**Creatine kinase B-type (Ckb), Rattus norvegicus**

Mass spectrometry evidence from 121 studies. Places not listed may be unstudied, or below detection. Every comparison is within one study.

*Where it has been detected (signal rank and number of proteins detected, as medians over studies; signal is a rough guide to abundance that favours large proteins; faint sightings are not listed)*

cerebellum molecular layer  no. 8 of 5100 (1 study)
visual cortex  no. 5 of 1900 (1 study)
spinal cord  no. 10 of 5500 (4 studies, 8 to 19)
spinal dorsal horn  no. 7 of 1700 (1 study)
cerebral cortex  no. 12 of 3900 (1 study)
neocortex  no. 11 of 3300 (1 study)
frontal cortex  no. 18 of 5800 (2 studies, 6 to 30)
nucleus accumbens  no. 20 of 5900 (2 studies, 17 to 22)
brain  no. 17 of 3200 (9 studies, middle half 8 to 25)
hippocampus  no. 21 of 4000 (11 studies, middle half 14 to 30)
medial amygdala  no. 24 of 4500 (1 study)
cerebellar white matter  no. 27 of 4900 (1 study)
trigeminal ganglion  no. 28 of 4800 (1 study)
left atrium  no. 31 of 5600 (1 study)
medial prefrontal cortex  no. 30 of 4500 (1 study)
neurointermediate lobe of pituitary  no. 39 of 7400 (2 studies, 33 to 45)
cortical neurons  no. 30 of 3300 (2 studies, 23 to 36)
retina  no. 12 of 520 (2 studies, 10 to 15)
colon  no. 24 of 1800 (1 study)
ependymal cells  no. 20 of 1100 (1 study)
right atrium  no. 48 of 5700 (1 study)
INS-1 cells  no. 62 of 5000 (1 study)
cochlea  no. 41 of 2000 (1 study)
INS-1 832/13 cells  no. 65 of 3200 (1 study)
spleen  no. 60 of 2600 (1 study)
left ventricle  no. 90 of 5400 (1 study)
bronchoalveolar lavage fluid  no. 33 of 470 (1 study)
oligodendrocyte precursor cells  no. 95 of 3400 (1 study)
lateral septum  no. 100 of 3800 (1 study)
lung  no. 130 of 5100 (3 studies, 110 to 140)
cardiomyocytes  no. 120 of 3500 (4 studies, 80 to 170)
tibialis anterior muscle  no. 53 of 640 (1 study)
heart left ventricle  no. 130 of 3000 (6 studies, 33 to 230)
cardiac fibroblasts  no. 140 of 2800 (1 study)
right ventricle  no. 150 of 3200 (2 studies, 110 to 180)
prostate  no. 180 of 3900 (1 study)
thymus  no. 180 of 3800 (1 study)
C6 cells  no. 96 of 1100 (2 studies, 41 to 150)
ovary  no. 150 of 2400 (1 study)
cerebrospinal fluid  no. 88 of 730 (2 studies, 55 to 120)
heart  no. 160 of 2100 (14 studies, middle half 120 to 230)
heart ventricle  no. 170 of 2100 (1 study)
submandibular gland  no. 280 of 4700 (1 study)
skeletal muscle  no. 230 of 2600 (2 studies, 190 to 260)
kidney  no. 350 of 4000 (6 studies, 210 to 670)
periodontal ligament  no. 81 of 190 (1 study)
glomerulus  no. 560 of 6200 (1 study)
cardiomyocyte-neuron co-culture  no. 360 of 2500 (1 study)
PC12 cells  no. 480 of 3600 (3 studies, 130 to 1300)
cultured neuronal cells  no. 730 of 6300 (1 study)
astrocytes  no. 470 of 2200 (2 studies, 180 to 750)
atrial cardiomyocytes  no. 720 of 4400 (1 study)
kidney tubules  no. 920 of 5900 (1 study)
biotube graft  no. 480 of 1600 (1 study)
primitive heart tube  no. 1000 of 7100 (1 study)
testis  no. 700 of 3100 (3 studies, 450 to 870)
INS-1E cells  no. 1200 of 6300 (2 studies, 710 to 1700)
plantaris muscle  no. 580 of 1100 (1 study)
Sertoli cells  no. 1200 of 4400 (1 study)
heart primordium  no. 1800 of 7200 (1 study)
liver  no. 1300 of 3500 (9 studies, middle half 990 to 1400)
bone marrow mesenchymal stromal cells  no. 2200 of 7300 (1 study)

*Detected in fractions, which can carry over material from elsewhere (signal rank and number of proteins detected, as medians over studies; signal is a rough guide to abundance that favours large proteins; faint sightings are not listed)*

prefrontal cortex, cytosol  no. 1 of 1200 (2 studies)
prefrontal cortex, synaptosol  no. 2 of 850 (1 study)
striatum, membranes  no. 11 of 2400 (1 study)
prefrontal cortex, non-synaptic mitochondria  no. 7 of 960 (1 study)
hippocampus, synaptosomes  no. 19 of 2100 (1 study)
hippocampus, synaptoneurosomes  no. 27 of 3800 (1 study)
prefrontal cortex, synaptosomes  no. 32 of 1800 (1 study)
frontal cortex, synaptosomes  no. 75 of 6700 (1 study)
cultured neurons, membranes  no. 65 of 2300 (1 study)
INS-1E cells, cytoplasm  no. 270 of 6800 (1 study)
PC12 cells, culture medium  no. 170 of 1200 (1 study)
outer renal cortex, depleted of abundant proteins  no. 220 of 1500 (1 study)
C6 cells, culture medium  no. 150 of 630 (1 study)
heart, mitochondria  no. 170 of 790 (1 study)
juxtamedullary renal cortex, depleted of abundant proteins  no. 240 of 1500 (1 study)
cultured neuronal cells, culture medium  no. 440 of 2900 (1 study)
brain, synaptic vesicles  no. 540 of 2300 (2 studies, 260 to 830)

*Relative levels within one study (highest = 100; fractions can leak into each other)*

brain 100, heart 29, spleen 10, lung 6, down to liver 1
lung 100, kidney 89, skeletal muscle 80, testis 17
brain 100, kidney 4, testis 2, liver 1
tumor cell spheroids 100, microvascular fragment spheroids 64, angiotumoroids 29
fractions of INS-1E cells: cytoplasm 100, whole 27, nucleus 1, membranes 1

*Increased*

heart tissue of rats; 15 days vs day of myocardial infarction, untreated: 1.7-fold (n=3)
rat PC12 cells (total cell lysate); ATG5 knockout vs wild type: 1.6-fold (n=3)

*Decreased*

angiotumoroids of primary rat breast tumor cells co-cultured with adipose-derived microvascular fragments in low-attachment culture vs spheroids of primary rat breast tumor cells grown in low-attachment culture; angiotumoroid (tumor cells plus microvascular fragments) vs tumor cell spheroid: 3.4-fold (n=4)
angiotumoroids of primary rat breast tumor cells co-cultured with adipose-derived microvascular fragments in low-attachment culture vs spheroids of rat adipose-derived microvascular fragments grown in low-attachment culture; angiotumoroid (tumor cells plus microvascular fragments) vs microvascular fragment spheroid: 2.1-fold (n=4)
left ventricular myocardium of adult male Sprague-Dawley rats; 4 h after 13.5 min ischemia-reperfusion vs early time point, without preconditioning: 1.3-fold (n=8)
liver of male Sprague-Dawley rats; pork protein diet vs casein diet: 1.9-fold (n=10)

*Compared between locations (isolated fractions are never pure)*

Rattus norvegicus brain; synaptic vesicle fraction vs synaptosome fraction: 14-fold lower (n=3)
Rattus norvegicus; brain vs liver: 57-fold higher (n=3)
Rattus norvegicus; C6 glioma cells vs astrocytes: 5.7-fold higher (n=11)
Rattus norvegicus; cardiac fibroblasts vs cardiomyocytes: 1.6-fold lower (n=3)
femoral bone tissue of rats; defect callus with scaffold vs contralateral bone, non-diabetic rats, 21 days: 1.3-fold higher (n=4)
Rattus norvegicus INS-1E cells; cytoplasm vs total lysate: 2.9-fold higher (n=3)
Rattus norvegicus INS-1E cells; membrane fraction vs total lysate: 47-fold lower (n=3)
Rattus norvegicus INS-1E cells; nucleus vs total lysate: 27-fold lower (n=3)
Rattus norvegicus; kidney vs liver: 2.4-fold higher (n=3)
Rattus norvegicus; liver vs brain: 96-fold lower (n=8, technical repeats)
Rattus norvegicus; skeletal muscle vs liver, both fresh frozen: 2.5-fold higher (n=4)
Rattus norvegicus; skeletal muscle vs heart: 5.7-fold lower (n=8, technical repeats)
Rattus norvegicus; testis vs liver, both fresh frozen: 1.7-fold higher (n=4)
Rattus norvegicus; testis vs kidney: 5-fold lower (n=4)